ADP-ribosylation factor-like protein 5C (Arl5c), Mus musculus [Q6P068]

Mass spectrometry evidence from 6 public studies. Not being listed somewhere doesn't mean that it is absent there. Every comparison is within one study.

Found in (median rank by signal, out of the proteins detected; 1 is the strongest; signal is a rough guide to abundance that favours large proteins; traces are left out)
spinal cord macrophages [no. 4800 of 8400 (1 study)]

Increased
TLR9 ligand added vs none, in wild-type B cells stimulated with anti-IgM and anti-CD40, in splenic CD23+ B cells from mice, purified and stimulated in vitro: 2.1x (n=4)
TLR9 ligand added vs none, in Rock1 knockout B cells stimulated with anti-IgM and anti-CD40, in splenic CD23+ B cells from mice, purified and stimulated in vitro: 1.8x (n=4)
Compound 27 Elovl1 inhibitor (5 days) vs vehicle, in cytoplasmic fraction of bone marrow cells from INR leukemic mice co-cultured with bone marrow endothelial cells: 1.8x (n=3)
Compound 27 Elovl1 inhibitor (7 days) vs vehicle, in membrane fraction of bone marrow cells from INR leukemic mice co-cultured with bone marrow endothelial cells: 2.8x (n=3)
leukemia with heterozygous mutant IL7R vs control pro/pre-B cells, in sorted CD45-intermediate B220-intermediate IgM-negative pro- and pre-B cell precursors from bone marrow of mice: 2x (n=3)

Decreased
methyl beta-cyclodextrin (24 h) vs vehicle, in membrane fraction of bone marrow cells from INR leukemic mice cultured ex vivo: 1.9x (n=3)
CD3/CD28 activation for 48 h vs non-stimulated, empty vector, in primary CD4+ T cells from mice transduced with an empty vector: 2.8x (n=4)
CCDC134 knockout vs control sgRen, in Hoxb8-immortalized myeloid progenitors from C57BL/6 mice differentiated into macrophages in culture: 2.7x (n=4)